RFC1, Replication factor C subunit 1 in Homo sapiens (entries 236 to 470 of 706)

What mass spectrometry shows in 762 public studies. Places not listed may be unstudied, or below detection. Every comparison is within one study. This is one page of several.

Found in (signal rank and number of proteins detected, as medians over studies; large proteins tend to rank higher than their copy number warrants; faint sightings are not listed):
- fibroblasts (Homo sapiens with human cytomegalovirus)  rank 2500 of 6600 (1 study)
- breast tumor  rank 2100 of 4600 (1 study)
- colorectal cancer organoids  rank 2500 of 6300 (2 studies, 2300 to 2700)
- CD4+CCR6+ T cells  rank 2200 of 5000 (1 study)
- kidney tubular epithelial cells  rank 3000 of 9200 (1 study)
- TT cells  rank 2800 of 8100 (1 study)
- HSMM-C3 cells  rank 2000 of 4100 (1 study)
- colon cancer cells  rank 2500 of 6100 (1 study)
- GAMG cells  rank 2600 of 7000 (2 studies, 2400 to 2800)
- RPE-1 cells  rank 2100 of 4600 (1 study)
- lentoid bodies  rank 3000 of 8700 (1 study)
- bone marrow plasma cells  rank 2400 of 5900 (1 study)
- A549-ACE2 cells  rank 2300 of 5100 (3 studies, 1300 to 3000)
- OVCAR-3 cells  rank 3000 of 8700 (2 studies, 2500 to 3500)
- RERF-LC-KJ cells  rank 1800 of 3300 (1 study)
- valve interstitial cells  rank 2800 of 7600 (1 study)
- mobilized peripheral blood CD34+ cells  rank 3000 of 8300 (1 study)
- enteroids  rank 2600 of 6300 (1 study)
- MCF-7 cells  rank 2600 of 6400 (20 studies, middle half 1800 to 3300)
- H460 cells  rank 2200 of 4800 (2 studies, 1700 to 2800)
- KM12C cells  rank 2700 of 6800 (1 study)
- A549 cells (Homo sapiens with Influenza B virus)  rank 2400 of 5300 (1 study)
- A549-ACE2 cells (Homo sapiens with Severe acute respiratory syndrome coronavirus 2)  rank 2300 of 5200 (3 studies, 1600 to 2500)
- EA.hy926 cells  rank 2900 of 7900 (2 studies, 1800 to 4000)
- MV4-11 cells  rank 2600 of 6300 (6 studies, 1900 to 3600)
- PSN1 cells  rank 3100 of 8900 (1 study)
- iPSC-derived cardiomyocytes  rank 3100 of 8600 (2 studies, 2900 to 3200)
- MelJuSo cells  rank 2700 of 6700 (1 study)
- HUVEC  rank 3100 of 8500 (3 studies, 3000 to 4200)
- QBI-293 cells  rank 2800 of 7000 (1 study)
- low-grade serous ovarian cancer cells  rank 1900 of 3400 (1 study)
- pleura  rank 2500 of 5500 (1 study)
- skin tumor  rank 2700 of 6500 (1 study)
- PC-3 and PC-3M cells  rank 1700 of 2600 (1 study)
- A-498 cells  rank 2900 of 7400 (1 study)
- SF188 cells  rank 1800 of 2800 (1 study)
- activated CD4+ T cells  rank 2000 of 3400 (1 study)
- T cells  rank 2200 of 4400 (5 studies, 1400 to 2900)
- hESC-derived organoids  rank 2800 of 7200 (1 study)
- iPSC-derived astrocytes (Homo sapiens with JC polyomavirus)  rank 2900 of 7600 (1 study)
- A1847 cells  rank 2200 of 4400 (1 study)
- cerebral organoids  rank 2600 of 5800 (6 studies, 1600 to 3600)
- ovarian tumor  rank 3100 of 8100 (2 studies, 2200 to 3900)
- PC-3 cells  rank 2900 of 7200 (6 studies, 1900 to 3800)
- KMS-34 cells  rank 2300 of 4700 (1 study)
- testis  rank 2600 of 5700 (1 study)
- bone marrow mesenchymal stem cells  rank 2900 of 7100 (1 study)
- pancreatic neuroendocrine neoplasm  rank 2800 of 7000 (1 study)
- naive T cells  rank 2500 of 5400 (1 study)
- HEL cells  rank 2500 of 5500 (1 study)
- A549 cells (Homo sapiens with Severe acute respiratory syndrome coronavirus 2)  rank 2600 of 6000 (2 studies, 2500 to 2800)
- Hs 578T cells  rank 2600 of 5600 (2 studies, 2100 to 3000)
- SK-OV-3 cells  rank 2200 of 3900 (1 study)
- HSB-2 cells  rank 2000 of 3300 (1 study)
- A375R cells  rank 2600 of 5600 (1 study)
- BLM cells  rank 3000 of 7700 (1 study)
- OKF6/TERT1 cells  rank 2200 of 4100 (1 study)
- CD34+ bone marrow cells  rank 2200 of 4100 (1 study)
- CuFi-5 cells  rank 2100 of 3700 (1 study)
- podocytes  rank 1800 of 2700 (2 studies, 1700 to 1900)
- RPMI-8226 cells  rank 2700 of 6200 (2 studies, 2100 to 3400)
- dermal microvascular endothelial cells  rank 2800 of 6700 (2 studies, 1900 to 3800)
- MIA PaCa-2 cells  rank 2700 of 6100 (8 studies, middle half 1600 to 3100)
- KM12L4a cells  rank 2600 of 5600 (1 study)
- iPSC-derived cardiomyocyte differentiation culture  rank 2300 of 4400 (1 study)
- H4 cells  rank 2500 of 5100 (1 study)
- KM12SM cells  rank 2900 of 6700 (1 study)
- HUVEC-CS cells  rank 2700 of 5900 (1 study)
- MNT-1 cells  rank 2700 of 5800 (2 studies, 1400 to 4000)
- SK-MEL-2 cells  rank 2900 of 6600 (1 study)
- HepAD38 cells  rank 2400 of 4400 (1 study)
- AGS cells  rank 2600 of 5300 (3 studies, 2300 to 4500)
- LM3 cells  rank 2600 of 5300 (1 study)
- Huh7 xenograft tumor (Homo sapiens with Mus musculus)  rank 2400 of 4400 (1 study)
- Huh7 cells  rank 3100 of 7400 (9 studies, middle half 1100 to 3500)
- ChiPS4 cells  rank 2200 of 3900 (1 study)
- dermal fibroblasts  rank 2900 of 6400 (3 studies, 1100 to 4400)
- urothelial tumor cells  rank 2200 of 3700 (1 study)
- Flp-In 293 cells  rank 3200 of 7700 (1 study)
- BT-474 cells  rank 2800 of 6100 (3 studies, 1600 to 2900)
- HaCaT cells  rank 3300 of 8400 (3 studies, 1700 to 3400)
- K562 cells  rank 2800 of 6200 (17 studies, middle half 2400 to 3000)
- RH36 cells  rank 2400 of 4300 (1 study)
- SKOV3-IP1 cells  rank 2900 of 6300 (1 study)
- NBL-S cells  rank 2300 of 3900 (1 study)
- Capan-2 cells  rank 2500 of 4900 (1 study)
- SK-MEL-239 cells  rank 2500 of 4700 (1 study)
- OPM-2 cells  rank 3300 of 8100 (1 study)
- PEO1 cells  rank 2900 of 6300 (1 study)
- brain organoids (Homo sapiens with Oropouche virus)  rank 2700 of 5200 (1 study)
- skull bone marrow  rank 2400 of 4300 (1 study)
- MCF10A cells  rank 3100 of 7200 (5 studies, 1500 to 3700)
- A549-ACE2 cells (Homo sapiens with Severe acute respiratory syndrome-related coronavirus)  rank 2600 of 4800 (1 study)
- hTERT RPE-1 cells  rank 3300 of 7800 (2 studies, 1300 to 5300)
- JSQ-3 cells  rank 2100 of 3300 (1 study)
- induced regulatory T cells  rank 2200 of 3500 (1 study)
- AML blasts  rank 2800 of 5800 (2 studies, 2800 to 2900)
- LOUCY cells  rank 2200 of 3600 (1 study)
- CD4+ CAR-T cells  rank 2700 of 5100 (1 study)
- H441 cells  rank 3300 of 7700 (2 studies, 2700 to 3800)
- A2780 cells  rank 3000 of 6300 (2 studies, 2700 to 3300)
- bladder cancer cell lines  rank 2600 of 4900 (1 study)
- medulloblastoma  rank 3300 of 7700 (2 studies, 3200 to 3400)
- THP-1 cells (Homo sapiens with Semliki Forest virus)  rank 2600 of 4900 (1 study)
- midbrain organoids  rank 3000 of 6300 (1 study)
- spleen  rank 2100 of 3200 (1 study)
- ALL-SIL cells  rank 2200 of 3300 (1 study)
- SK-BR-3 cells  rank 2900 of 5700 (2 studies, 2400 to 3300)
- medulloblastoma tumor  rank 3500 of 8300 (1 study)
- IMR-32 cells  rank 2100 of 3200 (1 study)
- skeletal muscle fibers  rank 2200 of 3200 (1 study)
- vertebra bone marrow  rank 2800 of 5400 (1 study)
- osteoblasts  rank 3200 of 7100 (1 study)
- LP-1 cells  rank 3500 of 8100 (1 study)
- diffuse intrinsic pontine glioma cells  rank 2200 of 3300 (1 study)
- lymphoma cell lines  rank 3700 of 9100 (1 study)
- breast  rank 3200 of 6600 (2 studies, 2200 to 4200)
- iPSC-derived podocytes  rank 2300 of 3400 (1 study)
- iPSC-derived endothelial cells  rank 3200 of 6700 (1 study)
- low-grade serous ovarian carcinoma cell lines  rank 2900 of 5500 (1 study)
- melanoma cells  rank 3400 of 7400 (1 study)
- iPSC-derived retinal pigment epithelium  rank 3400 of 7600 (1 study)
- teratoma  rank 2300 of 3400 (1 study)
- SK-N-BE(2)-C cells  rank 2700 of 4700 (1 study)
- brain  rank 3200 of 6300 (1 study)
- AMO-1 cells  rank 2900 of 5300 (1 study)
- trophectoderm-like cells  rank 3700 of 8600 (1 study)
- Huh1 cells  rank 3100 of 5900 (2 studies, 2500 to 3600)
- KARPAS-45 cells  rank 2300 of 3400 (1 study)
- pluripotent stem cells  rank 3000 of 5600 (1 study)
- Panc 10.05 cells  rank 3000 of 5500 (1 study)
- SK-N-SH cells (Homo sapiens with Severe acute respiratory syndrome coronavirus 2)  rank 2700 of 4600 (1 study)
- neuroblastoma cells  rank 2500 of 3800 (1 study)
- leukemic stem/progenitor cells  rank 3600 of 7800 (1 study)
- UM-UC-3 cells  rank 2900 of 5200 (1 study)
- colorectal tumor  rank 3700 of 8000 (2 studies, 1800 to 5500)
- EGI-1 cells  rank 3100 of 5800 (1 study)
- EBC-1 cells  rank 3500 of 7100 (1 study)
- HPAC cells  rank 3300 of 6100 (1 study)
- ES-2 cells  rank 2900 of 4800 (1 study)
- HFFF-TERT fibroblasts (Homo sapiens with human cytomegalovirus)  rank 3200 of 5800 (1 study)
- BJ-5ta cells  rank 3400 of 6400 (1 study)
- HEK293 Flp-In cells  rank 3900 of 8400 (1 study)
- THP-1 macrophages (Homo sapiens with Vaccinia virus)  rank 3600 of 7200 (1 study)
- induced hepatocytes  rank 3200 of 5900 (1 study)
- patient-derived glioblastoma cells  rank 2700 of 4100 (1 study)
- prostate cancer organoids  rank 3600 of 7100 (1 study)
- peripheral blood mononuclear cells  rank 3300 of 6100 (4 studies, 2400 to 4600)
- LS174T cells  rank 3300 of 6000 (1 study)
- kidney  rank 3400 of 6400 (1 study)
- pancreatic stellate cells  rank 2800 of 4200 (1 study)
- pelvis bone marrow  rank 3200 of 5500 (1 study)
- NCI-H2030 cells  rank 3400 of 6200 (1 study)
- head and neck squamous cell carcinoma tumor  rank 4100 of 9200 (1 study)
- T2 cells  rank 2900 of 4700 (1 study)
- RCC4 cells  rank 3400 of 6300 (1 study)
- cancer-associated fibroblasts  rank 3500 of 6700 (2 studies, 2400 to 4600)
- DU145 cells  rank 3400 of 6200 (2 studies, 2400 to 4400)
- cortical organoids  rank 3000 of 4800 (1 study)
- A431 cells  rank 3900 of 8000 (2 studies, 2900 to 4800)
- double-positive cells  rank 3300 of 5800 (1 study)
- peripheral blood leukocytes  rank 2800 of 4100 (1 study)
- Ewing sarcoma cells  rank 3700 of 7300 (1 study)
- RPTEC/TERT1 cells  rank 2800 of 4000 (1 study)
- proximal tubular epithelial cells  rank 3500 of 6400 (1 study)
- lung microvascular endothelial cells  rank 3000 of 4600 (1 study)
- SW1463 cells  rank 4100 of 8600 (1 study)
- granulosa cells  rank 3200 of 5200 (2 studies, 2900 to 3400)
- intermediate monocytes  rank 2800 of 4100 (1 study)
- iPSC-derived midbrain progenitor cells  rank 3600 of 6700 (1 study)
- NT2-D1 cells  rank 3100 of 4800 (1 study)
- THP-1 macrophages  rank 3500 of 6300 (2 studies, 3400 to 3600)
- HCCLM3 cells  rank 3400 of 5800 (1 study)
- iPSC-derived microglia  rank 3600 of 6700 (2 studies, 2600 to 4600)
- brain endothelial cells  rank 4100 of 8500 (1 study)
- HPAF-II cells  rank 3100 of 4900 (1 study)
- SW1990 cells  rank 3700 of 7000 (1 study)
- IGROV1 cells  rank 3200 of 5200 (1 study)
- memory T cells  rank 3300 of 5500 (1 study)
- PANC-1 cells  rank 3800 of 7200 (4 studies, 3500 to 4000)
- MFM223 and MDA-MB-231 cells  rank 3800 of 6900 (1 study)
- pancreatic tumor  rank 4100 of 8200 (2 studies, 3700 to 4500)
- cholangiocytes  rank 4000 of 7500 (1 study)
- SCaBER cells  rank 3400 of 5400 (1 study)
- HPNE cells  rank 3200 of 4900 (1 study)
- liver metastasis  rank 3900 of 7000 (1 study)
- iPSC-derived astrocytes  rank 3700 of 6100 (2 studies, 3200 to 4200)
- aortic endothelial cells  rank 4300 of 8600 (1 study)
- HFF-1 cells (Homo sapiens with Human betaherpesvirus 5)  rank 3400 of 5100 (1 study)
- neurons  rank 3600 of 5800 (1 study)
- DKFZ-BT66 cells  rank 3600 of 5700 (1 study)
- patient-derived tumoroids  rank 3900 of 6600 (1 study)
- SNU-387 cells  rank 3800 of 6300 (2 studies, 3100 to 4600)
- skin fibroblasts  rank 3900 of 6500 (2 studies, 1600 to 6200)
- pelvis  rank 3600 of 5400 (1 study)
- LPS141 cells  rank 4000 of 6600 (1 study)
- soleus muscle  rank 3700 of 5800 (1 study)
- MEG-01 cells  rank 4200 of 7300 (2 studies)
- exocrine pancreas  rank 3800 of 5800 (2 studies, 3400 to 4100)
- kidney endothelial cells  rank 4600 of 8500 (1 study)
- HCT-15 cells  rank 3800 of 5900 (2 studies, 3100 to 4500)
- OV81.2 cells  rank 4300 of 7200 (1 study)
- OV231 cells  rank 4300 of 7200 (1 study)
- telencephalic organoids  rank 3900 of 5900 (1 study)
- umbilical vein endothelial cells  rank 3900 of 5900 (2 studies, 3500 to 4400)
- iPSC-derived myoblasts  rank 3900 of 5700 (1 study)
- colon organoids  rank 4500 of 7500 (1 study)
- lung endothelial cells  rank 4800 of 8500 (1 study)
- vertebra  rank 4000 of 5700 (1 study)
- induced neurons  rank 4600 of 7600 (3 studies, 3300 to 4900)
- esophagus  rank 4100 of 6000 (1 study)
- pericytes (Homo sapiens with Human immunodeficiency virus 1 with Severe acute respiratory syndrome coronavirus 2)  rank 4400 of 6500 (1 study)
- pericytes (Homo sapiens with Severe acute respiratory syndrome coronavirus 2)  rank 4400 of 6500 (1 study)
- pericytes  rank 4400 of 6500 (1 study)
- jejunal enteroids  rank 4600 of 6700 (1 study)
- liver endothelial cells  rank 5400 of 8400 (1 study)
- endothelial colony forming cells  rank 5500 of 8300 (1 study)
- cardiac endothelial cells  rank 5700 of 8400 (1 study)
- iPSC-derived dopaminergic neurons  rank 5900 of 8800 (1 study)

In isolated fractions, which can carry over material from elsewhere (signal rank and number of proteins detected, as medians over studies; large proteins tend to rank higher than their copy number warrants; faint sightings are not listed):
- HCT116 cells, nucleoli  rank 140 of 970 (1 study)
- HAP1 cells, nucleus  rank 230 of 2400 (1 study)
- Huh7 cells, nucleus  rank 320 of 4200 (1 study)
- HEK293 cells, polysome fractions 11-20  rank 270 of 2300 (1 study)
- HEK293 cells, polysome fractions 9-10  rank 360 of 2900 (1 study)
- fibroblasts, nucleus (Homo sapiens with Murine respirovirus)  rank 540 of 6600 (1 study)
- REH cells, nucleus  rank 260 of 1400 (1 study)
- fibroblasts, nucleus  rank 560 of 6600 (1 study)
- KBM-7 cells, chromatin  rank 420 of 3200 (1 study)
- HEK293 cells, chromatin  rank 590 of 4500 (1 study)
- glioblastoma cells, mitochondria-associated membranes  rank 790 of 7500 (1 study)
- RPE1 cells, chromatin  rank 630 of 4600 (1 study)
- BEAS-2B cells, nucleus  rank 600 of 3600 (1 study)
- H1299 cells, nuclear inclusions  rank 610 of 3300 (1 study)
- naive pluripotent stem cells, chromatin  rank 820 of 5600 (1 study)
- U2OS cells, nucleus  rank 640 of 3100 (1 study)